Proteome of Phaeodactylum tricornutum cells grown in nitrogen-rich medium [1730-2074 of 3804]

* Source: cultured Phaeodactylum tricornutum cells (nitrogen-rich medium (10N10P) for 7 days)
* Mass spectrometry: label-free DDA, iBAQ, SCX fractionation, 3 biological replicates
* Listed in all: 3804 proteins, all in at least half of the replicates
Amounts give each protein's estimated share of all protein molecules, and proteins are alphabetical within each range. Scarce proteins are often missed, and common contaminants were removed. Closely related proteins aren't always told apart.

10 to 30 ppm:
Id	Description
ACL1	Precursor of ligase long chain acyl-coa ligase {ECO:00
ALBINO3	Predicted protein {ECO:0000313
AROB	3-dehydroquinate synthase {ECO:0000313
ATPASE1-2B	P2B, P type ATPase {ECO:0000313
FABZ_1	3R-hydroxyacyl-
FAO1	Peroxisomal bifunctional enzyme {ECO:0000313
FBPC2	Plastidic inositol phosphatase {ECO:0000313
FBPC3	Fructose-1,6-bisphosphatase {ECO:0000313
FSA	Aldolase fructose-6-phosphate-aldolase {ECO:0000313
GLXI	Lactyolglutathione lyase {ECO:0000313
HCDK3	Predicted protein {ECO:0000313
HEME	Uroporphyrinogen decarboxylase {ECO:0000313
HEME_1	Uroporphyrinogen decarboxylase {ECO:0000256
KCT1	Beta-ketoacyl-coa thiolase {ECO:0000313
NAP	Nucleosome assembly protein {ECO:0000313
PFK_2	Predicted protein {ECO:0000313
Phatr3_draftJ1396.p1	Predicted protein {ECO:0000313
Phatr3_draftJ1570.p1	
Phatr3_draftJ1714.p1	Predicted protein {ECO:0000313
Phatr3_draftJ371.p1	Predicted protein {ECO:0000313
Phatr3_EG00143.p1	
Phatr3_EG00759.p1	
Phatr3_EG00761.p1	
Phatr3_EG00786.p1	
Phatr3_EG00797.p1	
Phatr3_EG00849.p1	
Phatr3_EG01120.p1	
Phatr3_EG01139.p1	
Phatr3_EG01492.p1	
Phatr3_EG01512.p1	
Phatr3_EG01590.p1	
Phatr3_EG01719.p1	
Phatr3_EG01804.p1	
Phatr3_EG02032.p1	
Phatr3_EG02097.p1	
Phatr3_EG02125.p1	
Phatr3_EG02178.p1	
Phatr3_EG02204.p1	Predicted protein {ECO:0000313
Phatr3_EG02207.p1	Predicted protein {ECO:0000313
Phatr3_EG02226.p1	Predicted protein {ECO:0000313
Phatr3_EG02242.p1	Predicted protein {ECO:0000313
Phatr3_EG02265.p1	Predicted protein {ECO:0000313
Phatr3_EG02269.p1	Predicted protein {ECO:0000313
Phatr3_EG02271.p1	Predicted protein {ECO:0000313
Phatr3_EG02281.p1	Predicted protein {ECO:0000313
Phatr3_EG02283.p1	Predicted protein {ECO:0000313
Phatr3_EG02310.p1	Tyrosine--tRNA ligase {ECO:0000256
Phatr3_EG02314.p1	Predicted protein {ECO:0000313
Phatr3_EG02322.p1	Predicted protein {ECO:0000313
Phatr3_EG02326.p1	Predicted protein {ECO:0000313
Phatr3_EG02406.p1	Predicted protein {ECO:0000313
Phatr3_EG02408.p1	Predicted protein {ECO:0000313
Phatr3_EG02461.p1	Predicted protein {ECO:0000313
Phatr3_EG02467.p1	Predicted protein {ECO:0000313
Phatr3_EG02518.p1	
Phatr3_EG02599.p1	Predicted protein {ECO:0000313
Phatr3_EG02646.p1	Predicted protein {ECO:0000313
Phatr3_EG02656.p1	Predicted protein {ECO:0000313
Phatr3_J10005.p1	
Phatr3_J10356.p1	
Phatr3_J10362.p1	Predicted protein {ECO:0000313
Phatr3_J10363.p1	Predicted protein {ECO:0000313
Phatr3_J10567.p1	Predicted protein {ECO:0000313
Phatr3_J10617.p1	Predicted protein {ECO:0000313
Phatr3_J10655.p1	Predicted protein {ECO:0000313
Phatr3_J10893.p1	Predicted protein {ECO:0000313
Phatr3_J11116.p1	Predicted protein {ECO:0000313
Phatr3_J11151.p1	Predicted protein {ECO:0000313
Phatr3_J11318.p1	Predicted protein {ECO:0000313
Phatr3_J11459.p1	Predicted protein {ECO:0000313
Phatr3_J11674.p1	
Phatr3_J11735.p1	Predicted protein {ECO:0000313
Phatr3_J12028.p1	
Phatr3_J12121.p1	Predicted protein {ECO:0000313
Phatr3_J12313.p1	Beta-xylosidase {ECO:0000313
Phatr3_J12354.p1	Predicted protein {ECO:0000313
Phatr3_J12373.p1	Predicted protein {ECO:0000313
Phatr3_J12740.p1	Predicted protein {ECO:0000313
Phatr3_J12807.p1	Predicted protein {ECO:0000313
Phatr3_J12868.p1	Predicted protein {ECO:0000313
Phatr3_J12888.p1	Predicted protein {ECO:0000313
Phatr3_J12969.p1	Predicted protein {ECO:0000313
Phatr3_J13150.p1	Predicted protein {ECO:0000313
Phatr3_J13158.p1	Predicted protein {ECO:0000313
Phatr3_J13445.p1	Predicted protein {ECO:0000313
Phatr3_J13520.p1	Predicted protein {ECO:0000313
Phatr3_J13538.p1	Predicted protein {ECO:0000313
Phatr3_J14477.p1	Predicted protein {ECO:0000313
Phatr3_J14535.p1	Predicted protein {ECO:0000313
Phatr3_J14713.p1	Predicted protein {ECO:0000313
Phatr3_J14756.p1	Predicted protein {ECO:0000313
Phatr3_J14887.p1	Predicted protein {ECO:0000313
Phatr3_J1494.p1	
Phatr3_J15186.p1	Alanine--tRNA ligase {ECO:0000256
Phatr3_J15286.p1	Predicted protein {ECO:0000313
Phatr3_J15472.p1	Predicted protein {ECO:0000313
Phatr3_J15777.p1	Ferredoxin--NADP reductase {ECO:0000256
Phatr3_J16375.p1	Pyrroline-5-carboxylate reductase {ECO:0000313
Phatr3_J16421.p1	Predicted protein {ECO:0000313
Phatr3_J16430.p1	Predicted protein {ECO:0000313
Phatr3_J16499.p1	Predicted protein {ECO:0000313
Phatr3_J16725.p1	Predicted protein {ECO:0000313
Phatr3_J16982.p1	Predicted protein {ECO:0000313
Phatr3_J17166.p1	Predicted protein {ECO:0000313
Phatr3_J17172.p1	
Phatr3_J17238.p1	Anthranilate synthase {ECO:0000313
Phatr3_J17344.p1	Xanthine/uracil permease {ECO:0000313
Phatr3_J17408.p1	Predicted protein {ECO:0000313
Phatr3_J18404.p1	Predicted protein {ECO:0000313
Phatr3_J1864.p1	Predicted protein {ECO:0000313
Phatr3_J18945.p1	Transport protein {ECO:0000313
Phatr3_J19954.p1	Predicted protein {ECO:0000313
Phatr3_J20424.p1	Urea transporter {ECO:0000313
Phatr3_J20460.p1	Predicted protein {ECO:0000313
Phatr3_J20588.p1	Predicted protein {ECO:0000313
Phatr3_J20773.p1	Predicted protein {ECO:0000313
Phatr3_J21006.p1	Predicted protein {ECO:0000313
Phatr3_J21181.p1	Predicted protein {ECO:0000313
Phatr3_J21667.p1	Predicted protein {ECO:0000313
Phatr3_J21791.p1	Predicted protein {ECO:0000313
Phatr3_J21829.p1	Predicted protein {ECO:0000313
Phatr3_J23467.p1	Dehydrogenase methylmalonate-semialdhyde dehydrogenase {ECO:0000313
Phatr3_J23694.p1	Predicted protein {ECO:0000313
Phatr3_J23850.p1	
Phatr3_J23908.p1	Predicted protein {ECO:0000313
Phatr3_J24439.p1	Predicted protein {ECO:0000313
Phatr3_J24922.p1	Predicted protein {ECO:0000313
Phatr3_J25000.p1	Predicted protein {ECO:0000313
Phatr3_J25218.p1	Predicted protein {ECO:0000313
Phatr3_J25331.p1	Predicted protein {ECO:0000313
Phatr3_J25433.p1	Predicted protein {ECO:0000313
Phatr3_J26029.p1	Predicted protein {ECO:0000313
Phatr3_J26173.p1	Predicted protein {ECO:0000313
Phatr3_J26387.p1	Predicted protein {ECO:0000313
Phatr3_J27039.p1	Predicted protein {ECO:0000313
Phatr3_J27659.p1	Predicted protein {ECO:0000313
Phatr3_J29502.p1	
Phatr3_J30446.p1	T-complex protein 1 subunit delta {ECO:0000256
Phatr3_J3046.p1	Predicted protein {ECO:0000313
Phatr3_J30898.p1	
Phatr3_J3137.p1	Predicted protein {ECO:0000313
Phatr3_J3140.p1	Predicted protein {ECO:0000313
Phatr3_J31619.p1	Predicted protein {ECO:0000313
Phatr3_J31811.p1	Predicted protein {ECO:0000313
Phatr3_J32113.p1	Predicted protein {ECO:0000313
Phatr3_J32311.p1	Predicted protein {ECO:0000313
Phatr3_J32471.p1	Predicted protein {ECO:0000313
Phatr3_J32531.p1	Predicted protein {ECO:0000313
Phatr3_J3262.p1	Predicted protein {ECO:0000313
Phatr3_J32759.p1	
Phatr3_J32841.p1	Predicted protein {ECO:0000313
Phatr3_J33325.p1	Predicted protein {ECO:0000313
Phatr3_J33342.p1	Predicted protein {ECO:0000313
Phatr3_J33493.p1	Predicted protein {ECO:0000313
Phatr3_J33631.p1	Predicted protein {ECO:0000313
Phatr3_J34014.p1	Predicted protein {ECO:0000313
Phatr3_J34632.p1	Predicted protein {ECO:0000313
Phatr3_J34884.p1	Predicted protein {ECO:0000313
Phatr3_J35319.p1	Predicted protein {ECO:0000313
Phatr3_J35464.p1	Predicted protein {ECO:0000313
Phatr3_J35513.p1	Predicted protein {ECO:0000313
Phatr3_J35594.p1	Predicted protein {ECO:0000313
Phatr3_J35647.p1	Predicted protein {ECO:0000313
Phatr3_J35659.p1	Predicted protein {ECO:0000313
Phatr3_J35973.p1	Predicted protein {ECO:0000313
Phatr3_J36080.p1	Predicted protein {ECO:0000313
Phatr3_J36377.p1	
Phatr3_J36690.p1	Predicted protein {ECO:0000313
Phatr3_J36770.p1	Predicted protein {ECO:0000313
Phatr3_J37078.p1	Predicted protein {ECO:0000313
Phatr3_J37859.p1	Predicted protein {ECO:0000313
Phatr3_J38174.p1	Predicted protein {ECO:0000313
Phatr3_J38662.p1	Predicted protein {ECO:0000313
Phatr3_J38724.p1	Predicted protein {ECO:0000313
Phatr3_J39093.p1	Predicted protein {ECO:0000313
Phatr3_J39131.p1	Predicted protein {ECO:0000313
Phatr3_J40079.p1	Predicted protein {ECO:0000313
Phatr3_J40135.p1	Predicted protein {ECO:0000313
Phatr3_J40329.p1	Predicted protein {ECO:0000313
Phatr3_J41016.p1	Predicted protein {ECO:0000313
Phatr3_J41238.p1	Predicted protein {ECO:0000313
Phatr3_J41928.p1	Ubiquitin carboxyl-terminal hydrolase {ECO:0000256
Phatr3_J42129.p1	Predicted protein {ECO:0000313
Phatr3_J42169.p1	Serine/threonine-protein phosphatase {ECO:0000256
Phatr3_J42274.p1	Predicted protein {ECO:0000313
Phatr3_J42466.p1	Predicted protein {ECO:0000313
Phatr3_J42537.p1	Predicted protein {ECO:0000313
Phatr3_J42547.p1	Predicted protein {ECO:0000313
Phatr3_J42559.p1	Predicted protein {ECO:0000313
Phatr3_J42574.p1	Predicted protein {ECO:0000313
Phatr3_J42590.p1	Predicted protein {ECO:0000313
Phatr3_J42675.p1	Predicted protein {ECO:0000313
Phatr3_J42754.p1	Predicted protein {ECO:0000313
Phatr3_J42828.p1	Predicted protein {ECO:0000313
Phatr3_J42848.p1	Predicted protein {ECO:0000313
Phatr3_J42882.p1	Predicted protein {ECO:0000313
Phatr3_J42911.p1	Predicted protein {ECO:0000313
Phatr3_J42981.p1	Predicted protein {ECO:0000313
Phatr3_J43081.p1	Predicted protein {ECO:0000313
Phatr3_J43165.p1	Predicted protein {ECO:0000313
Phatr3_J432.p1	Myosin D {ECO:0000313
Phatr3_J43207.p1	Predicted protein {ECO:0000313
Phatr3_J43222.p1	Predicted protein {ECO:0000313
Phatr3_J43274.p1	Predicted protein {ECO:0000313
Phatr3_J43324.p1	Predicted protein {ECO:0000313
Phatr3_J43360.p1	Predicted protein {ECO:0000313
Phatr3_J43684.p1	Predicted protein {ECO:0000313
Phatr3_J43744.p1	Predicted protein {ECO:0000313
Phatr3_J43759.p1	Predicted protein {ECO:0000313
Phatr3_J43872.p1	Predicted protein {ECO:0000313
Phatr3_J44036.p1	Predicted protein {ECO:0000313
Phatr3_J44060.p1	Predicted protein {ECO:0000313
Phatr3_J4423.p1	
Phatr3_J44393.p1	Predicted protein {ECO:0000313
Phatr3_J44401.p1	Predicted protein {ECO:0000313
Phatr3_J44427.p1	Predicted protein {ECO:0000313
Phatr3_J44430.p1	Predicted protein {ECO:0000313
Phatr3_J44449.p1	Predicted protein {ECO:0000313
Phatr3_J44450.p1	Predicted protein {ECO:0000313
Phatr3_J44521.p1	Predicted protein {ECO:0000313
Phatr3_J44549.p1	Predicted protein {ECO:0000313
Phatr3_J44729.p1	Predicted protein {ECO:0000313
Phatr3_J44871.p1	Predicted protein {ECO:0000313
Phatr3_J44977.p1	Predicted protein {ECO:0000313
Phatr3_J44999.p1	Predicted protein {ECO:0000313
Phatr3_J45040.p1	
Phatr3_J45148.p1	Predicted protein {ECO:0000313
Phatr3_J45181.p1	Predicted protein {ECO:0000313
Phatr3_J45221.p1	Predicted protein {ECO:0000313
Phatr3_J45223.p1	Predicted protein {ECO:0000313
Phatr3_J45401.p1	Predicted protein {ECO:0000313
Phatr3_J45428.p1	Predicted protein {ECO:0000313
Phatr3_J45518.p1	Predicted protein {ECO:0000313
Phatr3_J45590.p1	Predicted protein {ECO:0000313
Phatr3_J45610.p1	Predicted protein {ECO:0000313
Phatr3_J45623.p1	Predicted protein {ECO:0000313
Phatr3_J45854.p1	Predicted protein {ECO:0000313
Phatr3_J46002.p1	Predicted protein {ECO:0000313
Phatr3_J46131.p1	Predicted protein {ECO:0000313
Phatr3_J46172.p1	Predicted protein {ECO:0000313
Phatr3_J46214.p1	Predicted protein {ECO:0000313
Phatr3_J46317.p1	
Phatr3_J46370.p1	Predicted protein {ECO:0000313
Phatr3_J46395.p1	Predicted protein {ECO:0000313
Phatr3_J46402.p1	Predicted protein {ECO:0000313
Phatr3_J46502.p1	Predicted protein {ECO:0000313
Phatr3_J46597.p1	Predicted protein {ECO:0000313
Phatr3_J46600.p1	Predicted protein {ECO:0000313
Phatr3_J46656.p1	Predicted protein {ECO:0000313
Phatr3_J46694.p1	Predicted protein {ECO:0000313
Phatr3_J46720.p1	Predicted protein {ECO:0000313
Phatr3_J46766.p1	Predicted protein {ECO:0000313
Phatr3_J46768.p1	Predicted protein {ECO:0000313
Phatr3_J46770.p1	Predicted protein {ECO:0000313
Phatr3_J46790.p1	Predicted protein {ECO:0000313
Phatr3_J47001.p1	Predicted protein {ECO:0000313
Phatr3_J47022.p1	Predicted protein {ECO:0000313
Phatr3_J47080.p1	Predicted protein {ECO:0000313
Phatr3_J47129.p1	Predicted protein {ECO:0000313
Phatr3_J47373.p1	Predicted protein {ECO:0000313
Phatr3_J47408.p1	Predicted protein {ECO:0000313
Phatr3_J47449.p1	Predicted protein {ECO:0000313
Phatr3_J47496.p1	Predicted protein {ECO:0000313
Phatr3_J47951.p1	Predicted protein {ECO:0000313
Phatr3_J47998.p1	Predicted protein {ECO:0000313
Phatr3_J48426.p1	Predicted protein {ECO:0000313
Phatr3_J48430.p1	Predicted protein {ECO:0000313
Phatr3_J48508.p1	Predicted protein {ECO:0000313
Phatr3_J48511.p1	Predicted protein {ECO:0000313
Phatr3_J48529.p1	Predicted protein {ECO:0000313
Phatr3_J48533.p1	Predicted protein {ECO:0000313
Phatr3_J48664.p1	Predicted protein {ECO:0000313
Phatr3_J48692.p1	Predicted protein {ECO:0000313
Phatr3_J48790.p1	Predicted protein {ECO:0000313
Phatr3_J48802.p1	Predicted protein {ECO:0000313
Phatr3_J48865.p1	Predicted protein {ECO:0000313
Phatr3_J48885.p1	Predicted protein {ECO:0000313
Phatr3_J49022.p1	Predicted protein {ECO:0000313
Phatr3_J49091.p1	Predicted protein {ECO:0000313
Phatr3_J49112.p1	Predicted protein {ECO:0000313
Phatr3_J49171.p1	
Phatr3_J49399.p1	Predicted protein {ECO:0000313
Phatr3_J49453.p1	Predicted protein {ECO:0000313
Phatr3_J49486.p1	D-glucono-1,5-lactone lactonohydrolase {ECO:0000313
Phatr3_J49505.p1	Predicted protein {ECO:0000313
Phatr3_J49552.p1	Predicted protein {ECO:0000313
Phatr3_J49635.p1	Predicted protein {ECO:0000313
Phatr3_J49647.p1	Predicted protein {ECO:0000313
Phatr3_J49656.p1	Predicted protein {ECO:0000313
Phatr3_J49660.p1	Macrophage migration inhibitory factor {ECO:0000313
Phatr3_J49738.p1	Predicted protein {ECO:0000313
Phatr3_J49771.p1	Phosphoinositide phospholipase C {ECO:0000256
Phatr3_J49774.p1	Predicted protein {ECO:0000313
Phatr3_J49782.p1	Predicted protein {ECO:0000313
Phatr3_J49850.p1	Predicted protein {ECO:0000313
Phatr3_J50034.p1	CTP synthase {ECO:0000256
Phatr3_J50136.p1	Predicted protein {ECO:0000313
Phatr3_J50146.p1	Predicted protein {ECO:0000313
Phatr3_J50245.p1	Predicted protein {ECO:0000313
Phatr3_J50310.p1	Predicted protein {ECO:0000313
Phatr3_J50388.p1	Predicted protein {ECO:0000313
Phatr3_J50516.p1	Predicted protein {ECO:0000313
Phatr3_J51277.p1	Predicted protein {ECO:0000313
Phatr3_J51345.p1	Histone acetyltransferase {ECO:0000313
Phatr3_J51460.p1	
Phatr3_J51560.p1	Short-chain dehydrogenase/reductase {ECO:0000313
Phatr3_J52316.p1	Aspartokinase {ECO:0000256
Phatr3_J52425.p1	
Phatr3_J52603.p1	Predicted protein {ECO:0000313
Phatr3_J54168.p1	Predicted protein {ECO:0000313
Phatr3_J54197.p1	Predicted protein {ECO:0000313
Phatr3_J54219.p1	
Phatr3_J5491.p1	Predicted protein {ECO:0000313
Phatr3_J54983.p1	Nitrate reductase {ECO:0000256
Phatr3_J573.p1	Predicted protein {ECO:0000313
Phatr3_J7026.p1	
Phatr3_J7088.p1	Predicted protein {ECO:0000313
Phatr3_J7107.p1	Predicted protein {ECO:0000313
Phatr3_J8024.p1	Predicted protein {ECO:0000313
Phatr3_J8365.p1	Predicted protein {ECO:0000313
Phatr3_J8451.p1	Predicted protein {ECO:0000313
Phatr3_J859.p1	Predicted protein {ECO:0000313
Phatr3_J8678.p1	
Phatr3_J8860.p1	
Phatr3_J8975.p1	Glycerol-3-phosphate dehydrogenase
Phatr3_J9388.p1	
Phatr3_J9612.p1	Predicted protein {ECO:0000313
PSY	Phytoene synthase {ECO:0000313
PYC2	Precursor of carboxylase pyruvate carboxylase {ECO:00003
RFC2	Predicted protein {ECO:0000313
SAR1B	Predicted protein {ECO:0000313
SEC7D	Predicted protein {ECO:0000313
SKT1	Succinyl-CoA:3-ketoacid-coenzyme A transferase {ECO:0000
SOD2	Superoxide dismutase {ECO:0000256
SSDH	Succinate semialdehyde dehydrogenase {ECO:0000313
SUBI	Ubiquitin-like protein {ECO:0000313
SUFD	FeS assembly protein suf {ECO:0000313
TAL	Transaldolase {ECO:0000256
TIC55	Tic55 component of chloroplast import machinery {ECO:000
TRD1	
VDR	Violaxanthin deepoxidase-related, chloroplast {ECO:0000
VPS45	Predicted protein {ECO:0000313
YP_005090338.1	rps2 gene product (mitochondrion)
YP_005090344.1	rpl5 gene product (mitochondrion)
ZEP2	Precursor of protein zeaxanthin epoxidase-like protein {EC